Oryza sativa Os03g0283600, Cardiolipin synthase (CMP-forming)

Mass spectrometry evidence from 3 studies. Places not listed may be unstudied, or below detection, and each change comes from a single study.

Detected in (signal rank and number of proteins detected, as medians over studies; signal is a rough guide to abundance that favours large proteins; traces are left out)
  leaf (Oryza sativa with Magnaporthe oryzae)	#1200 of 2300 (1 study)
  seed	#1900 of 6000 (1 study)
  leaf	#2700 of 4500 (2 studies, 1600 to 3900)

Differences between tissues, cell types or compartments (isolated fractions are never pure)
  seed vs leaf, in Oryza sativa: 7.4x higher (n=3)